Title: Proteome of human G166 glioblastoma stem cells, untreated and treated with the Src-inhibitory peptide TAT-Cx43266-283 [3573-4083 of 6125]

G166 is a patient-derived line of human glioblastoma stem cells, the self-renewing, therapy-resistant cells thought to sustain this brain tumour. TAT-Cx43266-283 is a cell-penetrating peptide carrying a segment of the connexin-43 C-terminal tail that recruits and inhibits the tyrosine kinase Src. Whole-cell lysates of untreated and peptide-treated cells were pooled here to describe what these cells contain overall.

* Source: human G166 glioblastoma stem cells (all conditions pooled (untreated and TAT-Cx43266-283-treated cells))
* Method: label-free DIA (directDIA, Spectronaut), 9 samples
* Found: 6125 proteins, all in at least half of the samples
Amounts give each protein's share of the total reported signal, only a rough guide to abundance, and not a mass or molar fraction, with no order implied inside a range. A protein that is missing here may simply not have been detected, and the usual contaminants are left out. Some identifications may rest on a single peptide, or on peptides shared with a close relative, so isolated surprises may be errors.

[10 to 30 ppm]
AASDHPPT (L-aminoadipate-semialdehyde dehydrogenase-phosphopantetheinyl transferase); ABCC4 (ATP-binding cassette sub-family C member 4); ABHD17B (Alpha/beta hydrolase domain-containing protein 17B); ACYP2 (Acylphosphatase-2); AGL (Glycogen debranching enzyme); AGO2 (Protein argonaute-2); AGPAT4 (1-acyl-sn-glycerol-3-phosphate acyltransferase delta); AGPAT5 (1-acyl-sn-glycerol-3-phosphate acyltransferase epsilon); AIFM2 (Ferroptosis suppressor protein 1); AKTIP (AKT-interacting protein); ALAD (Delta-aminolevulinic acid dehydratase); ALDH16A1 (Aldehyde dehydrogenase family 16 member A1); ALG11 (GDP-Man:Man(3)GlcNAc(2)-PP-Dol alpha-1,2-mannosyltransferase); ALG6 (Dolichyl pyrophosphate Man9GlcNAc2 alpha-1,3-glucosyltransferase); ANAPC1 (Anaphase-promoting complex subunit 1); ANAPC4 (Anaphase-promoting complex subunit 4); ANKRD13A (Ankyrin repeat domain-containing protein 13A); ANKRD13B (Ankyrin repeat domain-containing protein 13B); AP4S1 (AP-4 complex subunit sigma-1); ARAP3 (Arf-GAP with Rho-GAP domain, ANK repeat and PH domain-containing protein 3); ARFGEF2 (Brefeldin A-inhibited guanine nucleotide-exchange protein 2); ARHGAP21 (Rho GTPase-activating protein 21); ARL10 (ADP-ribosylation factor-like protein 10); ASAH1 (Acid ceramidase); ASB9 (Ankyrin repeat and SOCS box protein 9); ASMTL (Probable bifunctional dTTP/UTP pyrophosphatase/methyltransferase protein).
ATG12 (Ubiquitin-like protein ATG12); ATP11C (Phospholipid-transporting ATPase IG); ATP2B1 (Plasma membrane calcium-transporting ATPase 1); ATP6V0A2 (V-type proton ATPase 116 kDa subunit a 2); ATP6V0C (V-type proton ATPase 16 kDa proteolipid subunit c); ATP9A (Probable phospholipid-transporting ATPase IIA); ATPAF2 (ATP synthase mitochondrial F1 complex assembly factor 2); ATR (Serine/threonine-protein kinase ATR); ATXN7L3B (Ataxin-7-like protein 3B); B4GALT7 (Beta-1,4-galactosyltransferase 7); BAG5 (BAG family molecular chaperone regulator 5); BAIAP2L1 (BAR/IMD domain-containing adapter protein 2-like 1); BAZ1A (Bromodomain adjacent to zinc finger domain protein 1A); BAZ2A (Bromodomain adjacent to zinc finger domain protein 2A); BCAM (Basal cell adhesion molecule); BCHE (Cholinesterase); BET1L (BET1-like protein); BLTP3A (Bridge-like lipid transfer protein family member 3A); BRIX1 (Ribosome biogenesis protein BRX1 homolog); BST2 (Bone marrow stromal antigen 2); BUD23 (18S rRNA (guanine-N(7))-methyltransferase); BZW1 (eIF5-mimic protein 2); C15orf40 (UPF0235 protein C15orf40); C17orf75 (Protein Njmu-R1); C6orf47 (Uncharacterized protein C6orf47); CAMSAP2 (Calmodulin-regulated spectrin-associated protein 2).
CARD19 (Caspase recruitment domain-containing protein 19); CARM1 (Histone-arginine methyltransferase CARM1); CARMIL1 (F-actin-uncapping protein LRRC16A); CASC3 (Protein CASC3); CASKIN2 (Caskin-2); CBX4 (E3 SUMO-protein ligase CBX4); CBX8 (Chromobox protein homolog 8); CCN2 (CCN family member 2); CCNB2 (G2/mitotic-specific cyclin-B2); CCND3 (G1/S-specific cyclin-D3); CD81 (CD81 antigen); CDC40 (Pre-mRNA-processing factor 17); CDK12 (Cyclin-dependent kinase 12); CDKN2AIPNL (CDKN2AIP N-terminal-like protein); CDS2 (Phosphatidate cytidylyltransferase 2); CENPC (Centromere protein C); CENPV (Centromere protein V); CEP131 (Centrosomal protein of 131 kDa); CEP170B (Centrosomal protein of 170 kDa protein B); CHID1 (Chitinase domain-containing protein 1); CHMP7 (Charged multivesicular body protein 7); CHST6 (Carbohydrate sulfotransferase 6); CHTOP (Chromatin target of PRMT1 protein); CIAO2A (Cytosolic iron-sulfur assembly component 2A); CISD1 (CDGSH iron-sulfur domain-containing protein 1); CKS1B (Cyclin-dependent kinases regulatory subunit 1).
CLCC1 (Chloride channel CLIC-like protein 1); CLDND1 (Claudin domain-containing protein 1); CLP1 (Polyribonucleotide 5'-hydroxyl-kinase Clp1); CNIH3 (Protein cornichon homolog 3); CNOT11 (CCR4-NOT transcription complex subunit 11); CNTNAP1 (Contactin-associated protein 1); COG2 (Conserved oligomeric Golgi complex subunit 2); COG8 (Conserved oligomeric Golgi complex subunit 8); COMMD9 (COMM domain-containing protein 9); COX7A2L (Cytochrome c oxidase subunit 7A2-like, mitochondrial); CPQ (Carboxypeptidase Q); CRABP2 (Cellular retinoic acid-binding protein 2); CROT (Peroxisomal carnitine O-octanoyltransferase); CRYAB (Alpha-crystallin B chain); CTDP1 (RNA polymerase II subunit A C-terminal domain phosphatase); CTSO (Cathepsin O); CTTN (Src substrate cortactin); CUL7 (Cullin-7); CUTC (Copper homeostasis protein cutC homolog); CWC22 (Pre-mRNA-splicing factor CWC22 homolog); CXADR (Coxsackievirus and adenovirus receptor); CYP2J2 (Cytochrome P450 2J2); DCAF1 (DDB1- and CUL4-associated factor 1); DCLK1 (Serine/threonine-protein kinase DCLK1); DDI2 (Protein DDI1 homolog 2); DDO (D-aspartate oxidase).
DDX21 (Nucleolar RNA helicase 2); DDX51 (ATP-dependent RNA helicase DDX51); DENND4C (DENN domain-containing protein 4C); DGUOK (Deoxyguanosine kinase, mitochondrial); DHODH (Dihydroorotate dehydrogenase (quinone), mitochondrial); DHRS11 (Dehydrogenase/reductase SDR family member 11); DHX29 (ATP-dependent RNA helicase DHX29); DHX38 (Pre-mRNA-splicing factor ATP-dependent RNA helicase PRP16); DIAPH2 (Protein diaphanous homolog 2); DIMT1 (Dimethyladenosine transferase); DMAC2L (ATP synthase subunit s, mitochondrial); DNAJA1 (DnaJ homolog subfamily A member 1); DNAJC1 (DnaJ homolog subfamily C member 1); DNAJC5 (DnaJ homolog subfamily C member 5); DSCC1 (Sister chromatid cohesion protein DCC1); DST (Dystonin); DVL2 (Segment polarity protein dishevelled homolog DVL-2); DXO (Decapping and exoribonuclease protein); DYNC2I2 (Cytoplasmic dynein 2 intermediate chain 2); EHBP1 (EH domain-binding protein 1); EIF2D (Eukaryotic translation initiation factor 2D); ELMO2 (Engulfment and cell motility protein 2); ELOA (Elongin-A); EPDR1 (Mammalian ependymin-related protein 1); EPHX4 (Epoxide hydrolase 4); EPN1 (Epsin-1).
ERI1 (3'-5' exoribonuclease 1); FAM20B (Glycosaminoglycan xylosylkinase); FAR1 (Fatty acyl-CoA reductase 1); FARS2 (Phenylalanine--tRNA ligase, mitochondrial); FBXO21 (F-box only protein 21); FBXO22 (F-box only protein 22); FBXO30 (F-box only protein 30); FIBP (Acidic fibroblast growth factor intracellular-binding protein); FKBP15 (FK506-binding protein 15); FLAD1 (FAD synthase); FMNL2 (Formin-like protein 2); FNBP4 (Formin-binding protein 4); FNTA (Protein farnesyltransferase/geranylgeranyltransferase type-1 subunit alpha); FRMD5 (FERM domain-containing protein 5); FTSJ3 (pre-rRNA 2'-O-ribose RNA methyltransferase FTSJ3); G3BP2 (Ras GTPase-activating protein-binding protein 2); GABARAPL2 (Gamma-aminobutyric acid receptor-associated protein-like 2); GAN (Gigaxonin); GAP43 (Neuromodulin); GATB (Glutamyl-tRNA(Gln) amidotransferase subunit B, mitochondrial); GDAP1 (Ganglioside-induced differentiation-associated protein 1); GEMIN6 (Gem-associated protein 6); GET1 (Guided entry of tail-anchored proteins factor 1); GFER (FAD-linked sulfhydryl oxidase ALR); GINS2 (DNA replication complex GINS protein PSF2); GIPC1 (PDZ domain-containing protein GIPC1).
GLIPR1 (Glioma pathogenesis-related protein 1); GNA13 (Guanine nucleotide-binding protein subunit alpha-13); GNB1L (Guanine nucleotide-binding protein subunit beta-like protein 1); GNG10 (Guanine nucleotide-binding protein G(I)/G(S)/G(O) subunit gamma-10); GNG4 (Guanine nucleotide-binding protein G(I)/G(S)/G(O) subunit gamma-4); GOLGA1 (Golgin subfamily A member 1); GOPC (Golgi-associated PDZ and coiled-coil motif-containing protein); GPATCH8 (G patch domain-containing protein 8); GPR180 (Integral membrane protein GPR180); GSTM1 (Glutathione S-transferase Mu 1); GTF3C1 (General transcription factor 3C polypeptide 1); GTPBP10 (GTP-binding protein 10); GTPBP4 (GTP-binding protein 4); GXYLT1 (Glucoside xylosyltransferase 1); H1-1 (Histone H1.1); HACL1 (2-hydroxyacyl-CoA lyase 1); HAUS4 (HAUS augmin-like complex subunit 4); HCFC1 (Host cell factor 1); HERC5 (E3 ISG15--protein ligase HERC5); HIBCH (3-hydroxyisobutyryl-CoA hydrolase, mitochondrial); HIKESHI (Protein Hikeshi); HLTF (Helicase-like transcription factor); HMG20B (SWI/SNF-related matrix-associated actin-dependent regulator of chromatin subfamily E member 1-related); HNMT (Histamine N-methyltransferase); HSF1 (Heat shock factor protein 1); HSPA13 (Heat shock 70 kDa protein 13).
HUS1 (Checkpoint protein HUS1); IAH1 (Isoamyl acetate-hydrolyzing esterase 1 homolog); ICAM1 (Intercellular adhesion molecule 1); IFI30 (Gamma-interferon-inducible lysosomal thiol reductase); IFRD1 (Interferon-related developmental regulator 1); IFRD2 (Interferon-related developmental regulator 2); INPP4A (Inositol polyphosphate-4-phosphatase type I A); INTS3 (Integrator complex subunit 3); IQSEC1 (IQ motif and SEC7 domain-containing protein 1); IRF2 (Interferon regulatory factor 2); ISCA1 (Iron-sulfur cluster assembly 1 homolog, mitochondrial); ITFG1 (T-cell immunomodulatory protein); ITGAE (Integrin alpha-E); ITGB4 (Integrin beta-4); ITGB5 (Integrin beta-5); IVD (Isovaleryl-CoA dehydrogenase, mitochondrial); JAGN1 (Protein jagunal homolog 1); JPT1 (Jupiter microtubule associated homolog 1); JUN (Transcription factor Jun); KAT7 (Histone acetyltransferase KAT7); KCNMA1 (Calcium-activated potassium channel subunit alpha-1); KCT2 (Keratinocyte-associated transmembrane protein 2); KIF14 (Kinesin-like protein KIF14); KIF22 (Kinesin-like protein KIF22); KIF4A (Chromosome-associated kinesin KIF4A); KLHL42 (Kelch-like protein 42).
KRI1 (Protein KRI1 homolog); KTN1 (Kinectin); LDAH (Lipid droplet-associated hydrolase); LGALS7 (Galectin-7); LGALS9 (Galectin-9); LGALSL (Galectin-related protein); LIG4 (DNA ligase 4); LIMK1 (LIM domain kinase 1); LMAN2L (VIP36-like protein); LPGAT1 (Acyl-CoA:lysophosphatidylglycerol acyltransferase 1); LRP10 (Low-density lipoprotein receptor-related protein 10); LRP8 (Low-density lipoprotein receptor-related protein 8); LRRC42 (Leucine-rich repeat-containing protein 42); LRRFIP1 (Leucine-rich repeat flightless-interacting protein 1); LRRFIP2 (Leucine-rich repeat flightless-interacting protein 2); LYAR (Cell growth-regulating nucleolar protein); LZTFL1 (Leucine zipper transcription factor-like protein 1); LZTS1 (Leucine zipper putative tumor suppressor 1); MACO1 (Macoilin); MALSU1 (Mitochondrial assembly of ribosomal large subunit protein 1); MANEA (Glycoprotein endo-alpha-1,2-mannosidase); MAP1LC3B2/MAP1LC3B (Microtubule-associated protein 1 light chain 3 beta 2); MAP2K7 (Dual specificity mitogen-activated protein kinase kinase 7); MAP7D1 (MAP7 domain-containing protein 1); MAPRE2 (Microtubule-associated protein RP/EB family member 2); MBLAC2 (Acyl-coenzyme A thioesterase MBLAC2).
MCM3AP (Germinal-center associated nuclear protein); MCTS1 (Malignant T-cell-amplified sequence 1); MCUB (Calcium uniporter regulatory subunit MCUb, mitochondrial); MDH1 (Malate dehydrogenase, cytoplasmic); MEAK7 (MTOR-associated protein MEAK7); MECP2 (Methyl-CpG-binding protein 2); MED13 (Mediator of RNA polymerase II transcription subunit 13); MED14 (Mediator of RNA polymerase II transcription subunit 14); MED22 (Mediator of RNA polymerase II transcription subunit 22); MED30 (Mediator of RNA polymerase II transcription subunit 30); MEIOC (Meiosis-specific coiled-coil domain-containing protein MEIOC); METTL2B (tRNA N(3)-cytidine methyltransferase METTL2B); MFF (Mitochondrial fission factor); MFSD10 (Major facilitator superfamily domain-containing protein 10); MGMT (Methylated-DNA--protein-cysteine methyltransferase); MICAL3 ([F-actin]-monooxygenase MICAL3); MICU1 (Calcium uptake protein 1, mitochondrial); MICU2 (Calcium uptake protein 2, mitochondrial); MIEF1 (Mitochondrial ribosome and complex I assembly factor AltMIEF1); MIER1 (Mesoderm induction early response protein 1); MIPEP (Mitochondrial intermediate peptidase); MKLN1 (Muskelin); MOSPD2 (Motile sperm domain-containing protein 2); MPHOSPH6 (M-phase phosphoprotein 6); MRPL21 (Large ribosomal subunit protein bL21m); MRPL34 (Large ribosomal subunit protein bL34m).
MRPS25 (Small ribosomal subunit protein mS25); MRPS35 (Small ribosomal subunit protein mS35); MRPS5 (Small ribosomal subunit protein uS5m); MSH4 (MutS protein homolog 4); MSMO1 (Methylsterol monooxygenase 1); MT-ND4 (NADH-ubiquinone oxidoreductase chain 4); MTG2 (Mitochondrial ribosome-associated GTPase 2); MTHFD2 (Bifunctional methylenetetrahydrofolate dehydrogenase/cyclohydrolase, mitochondrial); MTNAP1 (Mitochondrial nucleoid-associated protein 1); MTX1 (Metaxin-1); MYL9 (Myosin regulatory light polypeptide 9); MYORG (Myogenesis-regulating glycosidase); NAA10 (N-alpha-acetyltransferase 10); NAP1L5 (Nucleosome assembly protein 1-like 5); NAXD (ATP-dependent (S)-NAD(P)H-hydrate dehydratase); NBAS (NBAS subunit of NRZ tethering complex); NDUFA12 (NADH dehydrogenase [ubiquinone] 1 alpha subcomplex subunit 12); NDUFB3 (NADH dehydrogenase [ubiquinone] 1 beta subcomplex subunit 3); NEDD9 (Enhancer of filamentation 1); NEK6 (Serine/threonine-protein kinase Nek6); NEK7 (Serine/threonine-protein kinase Nek7); NEMP1 (Nuclear envelope integral membrane protein 1); NFATC4 (Nuclear factor of activated T-cells, cytoplasmic 4); NGDN (Neuroguidin); NHSL1 (NHS-like protein 1); NHSL3 (NHS-like protein 3).
NID1 (Nidogen-1); NISCH (Nischarin); NKAP (NF-kappa-B-activating protein); NOLC1 (Nucleolar and coiled-body phosphoprotein 1); NOMO1 (BOS complex subunit NOMO1); NSMCE4A (Non-structural maintenance of chromosomes element 4 homolog A); NUB1 (NEDD8 ultimate buster 1); NUDT10/NUDT11 (Diphosphoinositol polyphosphate phosphohydrolase 3-alpha); OARD1 (ADP-ribose glycohydrolase OARD1); OBSL1 (Obscurin-like protein 1); OCC1 (Overexpressed in colon carcinoma 1 protein); OGFOD1 (Prolyl 3-hydroxylase OGFOD1); ORC4 (Origin recognition complex subunit 4); OSBPL6 (Oxysterol-binding protein-related protein 6); OSBPL9 (Oxysterol-binding protein-related protein 9); OTULIN (Ubiquitin thioesterase otulin); P4HTM (Transmembrane prolyl 4-hydroxylase); PARP12 (Protein mono-ADP-ribosyltransferase PARP12); PCBP4 (Poly(rC)-binding protein 4); PCCA (Propionyl-CoA carboxylase alpha chain, mitochondrial); PCCB (Propionyl-CoA carboxylase beta chain, mitochondrial); PCDHGC3 (Protocadherin gamma-C3); PCID2 (PCI domain-containing protein 2); PDCD2L (Programmed cell death protein 2-like); PDRG1 (p53 and DNA damage-regulated protein 1); PEA15 (Astrocytic phosphoprotein PEA-15).
PEX19 (Peroxisomal biogenesis factor 19); PFKFB2 (6-phosphofructo-2-kinase/fructose-2,6-bisphosphatase 2); PHLDA1 (Pleckstrin homology-like domain family A member 1); PHRF1 (PHD and RING finger domain-containing protein 1); PI4KB (Phosphatidylinositol 4-kinase beta); PIEZO1 (Piezo-type mechanosensitive ion channel component 1); PIGO (GPI ethanolamine phosphate transferase 3, catalytic subunit); PIK3R2 (Phosphatidylinositol 3-kinase regulatory subunit beta); PIN4 (Peptidyl-prolyl cis-trans isomerase NIMA-interacting 4); PIP4K2A (Phosphatidylinositol 5-phosphate 4-kinase type-2 alpha); PITPNB (Phosphatidylinositol transfer protein beta isoform); PKD2 (Polycystin-2); PLEKHA2 (Pleckstrin homology domain-containing family A member 2); PLEKHG1 (Pleckstrin homology domain-containing family G member 1); PLPP3 (Phospholipid phosphatase 3); PODXL (Podocalyxin); POFUT2 (GDP-fucose protein O-fucosyltransferase 2); POGK (Pogo transposable element with KRAB domain); POLG (DNA polymerase subunit gamma-1); POLR1E (DNA-directed RNA polymerase I subunit RPA49); POLR2D (DNA-directed RNA polymerase II subunit RPB4); POMP (Proteasome maturation protein); POP4 (Ribonuclease P protein subunit p29); PPDPF (Pancreatic progenitor cell differentiation and proliferation factor); PPP1R3D (Protein phosphatase 1 regulatory subunit 3D); PPP2R2D (Serine/threonine-protein phosphatase 2A 55 kDa regulatory subunit B delta isoform).
PPP6R2 (Serine/threonine-protein phosphatase 6 regulatory subunit 2); PRCP (Lysosomal Pro-X carboxypeptidase); PRKACA (cAMP-dependent protein kinase catalytic subunit alpha); PRKCG (Protein kinase C gamma type); PRKRA (Interferon-inducible double-stranded RNA-dependent protein kinase activator A); PRPF39 (Pre-mRNA-processing factor 39); PRRC1 (Protein PRRC1); PRXL2C (Peroxiredoxin-like 2C); PSD3 (PH and SEC7 domain-containing protein 3); PSRC1 (Proline/serine-rich coiled-coil protein 1); PTK2B (Protein-tyrosine kinase 2-beta); PTPRZ1 (Receptor-type tyrosine-protein phosphatase zeta); PXDN (Peroxidasin homolog); PYGO2 (Pygopus homolog 2); PYM1 (Partner of Y14 and mago); QNG1 (Queuosine 5'-phosphate N-glycosylase/hydrolase); RAB27B (Ras-related protein Rab-27B); RAB43 (Ras-related protein Rab-43); RABEPK (Rab9 effector protein with kelch motifs); RABGAP1L (Rab GTPase-activating protein 1-like); RALB (Ras-related protein Ral-B); RASAL2 (Ras GTPase-activating protein nGAP); RBM34 (RNA-binding protein 34); RBM39 (RNA-binding protein 39); RBPJ (Recombining binding protein suppressor of hairless); RBSN (Rabenosyn-5).
RCC1L (RCC1-like G exchanging factor-like protein); RDH13 (Retinol dehydrogenase 13); REPS1 (RalBP1-associated Eps domain-containing protein 1); RFFL (E3 ubiquitin-protein ligase rififylin); RIMOC1 (RAB7A-interacting MON1-CCZ1 complex subunit 1); RIPOR1 (Rho family-interacting cell polarization regulator 1); RMC1 (Regulator of MON1-CCZ1 complex); RNF113A (E3 ubiquitin-protein ligase RNF113A); RNF115 (E3 ubiquitin-protein ligase RNF115); RNF2 (E3 ubiquitin-protein ligase RING2); RNF220 (E3 ubiquitin-protein ligase RNF220); RNF5 (E3 ubiquitin-protein ligase RNF5); RPAIN (RPA-interacting protein); RPP40 (Ribonuclease P protein subunit p40); RPS6KB1 (Ribosomal protein S6 kinase beta-1); RRP1 (Ribosomal RNA processing protein 1 homolog A); RRP1B (Ribosomal RNA processing protein 1 homolog B); RRS1 (Ribosome biogenesis regulatory protein homolog); RSU1 (Ras suppressor protein 1); RXRB (Retinoic acid receptor RXR-beta); SACS (Sacsin); SAMD1 (Sterile alpha motif domain-containing protein 1); SBF1 (Myotubularin-related protein 5); SCAF8 (SR-related and CTD-associated factor 8); SCPEP1 (Retinoid-inducible serine carboxypeptidase); SEC11C (Signal peptidase complex catalytic subunit SEC11C).
SEC22A (Vesicle-trafficking protein SEC22a); SFSWAP (Splicing factor, suppressor of white-apricot homolog); SGPP1 (Sphingosine-1-phosphate phosphatase 1); SH2D4A (SH2 domain-containing protein 4A); SHC1 (SHC-transforming protein 1); SHROOM2 (Protein Shroom2); SLC16A2 (Monocarboxylate transporter 8); SLC25A35 (Solute carrier family 25 member 35); SLC2A8 (Solute carrier family 2, facilitated glucose transporter member 8); SLC7A6OS (Probable RNA polymerase II nuclear localization protein SLC7A6OS); SLC9A6 (Sodium/hydrogen exchanger 6); SMAD1 (Mothers against decapentaplegic homolog 1); SMAD3 (Mothers against decapentaplegic homolog 3); SMARCA1 (SWI/SNF-related matrix-associated actin-dependent regulator of chromatin subfamily A member 1); SMC5 (Structural maintenance of chromosomes protein 5); SMDT1 (Essential MCU regulator, mitochondrial); SNTB2 (Beta-2-syntrophin); SNX24 (Sorting nexin-24); SNX8 (Sorting nexin-8); SORBS3 (Vinexin); SOWAHC (Ankyrin repeat domain-containing protein SOWAHC); SOX9 (Transcription factor SOX-9); SPAG5 (Sperm-associated antigen 5); SPG21 (Maspardin); SSBP1 (Single-stranded DNA-binding protein, mitochondrial); SSX2IP (Afadin- and alpha-actinin-binding protein).
STAG1 (Cohesin subunit SA-1); STAT5B (Signal transducer and activator of transcription 5B); STEEP1 (STING ER exit protein); STK10 (Serine/threonine-protein kinase 10); STK38L (Serine/threonine-protein kinase 38-like); STX17 (Syntaxin-17); STX4 (Syntaxin-4); SUDS3 (Sin3 histone deacetylase corepressor complex component SDS3); SUGP1 (SURP and G-patch domain-containing protein 1); SUGP2 (SURP and G-patch domain-containing protein 2); SUMO2 (Small ubiquitin-related modifier 2); SURF2 (Surfeit locus protein 2); SVIP (Small VCP/p97-interacting protein); TAF12 (Transcription initiation factor TFIID subunit 12); TAF4 (Transcription initiation factor TFIID subunit 4); TAF6 (Transcription initiation factor TFIID subunit 6); TAF7 (Transcription initiation factor TFIID subunit 7); TANK (TRAF family member-associated NF-kappa-B activator); TAOK3 (Serine/threonine-protein kinase TAO3); TAX1BP1 (Tax1-binding protein 1); TBC1D23 (TBC1 domain family member 23); TBPL1 (TATA box-binding protein-like 1); TCEAL4 (Transcription elongation factor A protein-like 4); TCIRG1 (V-type proton ATPase 116 kDa subunit a 3); TCP11L1 (T-complex protein 11-like protein 1); TDP2 (Tyrosyl-DNA phosphodiesterase 2).
TDRKH (Tudor and KH domain-containing protein); TEAD1 (Transcriptional enhancer factor TEF-1); TEX2 (Testis-expressed protein 2); THAP11 (THAP domain-containing protein 11); THOC7 (THO complex subunit 7); TIMELESS (Protein timeless homolog); TIMM10B (Mitochondrial import inner membrane translocase subunit Tim10 B); TIMM21 (Mitochondrial import inner membrane translocase subunit Tim21); TJP2 (Tight junction protein 2); TLCD1 (TLC domain-containing protein 1); TM7SF3 (Transmembrane 7 superfamily member 3); TMED2 (Transmembrane emp24 domain-containing protein 2); TMEM120A (Transmembrane protein 120A); TMEM129 (E3 ubiquitin-protein ligase TM129); TNC (Tenascin); TNFAIP2 (Tumor necrosis factor alpha-induced protein 2); TNIP1 (TNFAIP3-interacting protein 1); TP53BP1 (TP53-binding protein 1); TRAF5 (TNF receptor-associated factor 5); TRAFD1 (TRAF-type zinc finger domain-containing protein 1); TRIAP1 (TP53-regulated inhibitor of apoptosis 1); TRIM38 (E3 ubiquitin-protein ligase TRIM38); TRIM4 (E3 ubiquitin-protein ligase TRIM4); TRIM56 (E3 ubiquitin-protein ligase TRIM56); TRIP10 (Cdc42-interacting protein 4); TRIR (Telomerase RNA component interacting RNase).
TRMT5 (tRNA (guanine(37)-N(1))-methyltransferase); TRNAU1AP (tRNA selenocysteine 1-associated protein 1); TSPAN9 (Tetraspanin-9); TUBGCP4 (Gamma-tubulin complex component 4); TXNDC5 (Thioredoxin domain-containing protein 5); TYMS (Thymidylate synthase); UACA (Uveal autoantigen with coiled-coil domains and ankyrin repeats); UBE2D1/UBE2D4 (Ubiquitin-conjugating enzyme E2 D1); UGGT2 (UDP-glucose:glycoprotein glucosyltransferase 2); UNK (RING finger protein unkempt homolog); UPF2 (Regulator of nonsense transcripts 2); USP4 (Ubiquitin carboxyl-terminal hydrolase 4); UXT (Protein UXT); VAC14 (Protein VAC14 homolog); VPS37B (Vacuolar protein sorting-associated protein 37B); VPS39 (Vam6/Vps39-like protein); VPS50 (Syndetin); VWA8 (von Willebrand factor A domain-containing protein 8); WASHC5 (WASH complex subunit 5); WDR45 (WD repeat domain phosphoinositide-interacting protein 4); WDR45B (WD repeat domain phosphoinositide-interacting protein 3); WDR7 (WD repeat-containing protein 7); WDR74 (WD repeat-containing protein 74); WRAP73 (WD repeat-containing protein WRAP73); WTAP (Pre-mRNA-splicing regulator WTAP); WWC3 (Protein WWC3).
XPNPEP3 (Xaa-Pro aminopeptidase 3); XPO6 (Exportin-6); YBX3 (Y-box-binding protein 3); YIPF2 (Protein YIPF2); YIPF6 (Protein YIPF6); YTHDF1 (YTH domain-containing family protein 1); ZBED1 (E3 SUMO-protein ligase ZBED1); ZBTB20 (Zinc finger and BTB domain-containing protein 20); ZC3H7B (Zinc finger CCCH domain-containing protein 7B); ZDHHC4 (Palmitoyltransferase ZDHHC4); ZFP91 (E3 ubiquitin-protein ligase ZFP91); ZFY/ZFX (Zinc finger Y-chromosomal protein); ZGPAT (Zinc finger CCCH-type with G patch domain-containing protein); ZNF512B (Zinc finger protein 512B); ZNFX1 (NFX1-type zinc finger-containing protein 1); ZNHIT2 (Zinc finger HIT domain-containing protein 2); ZWINT (Outer kinetochore KNL1 complex subunit ZWINT).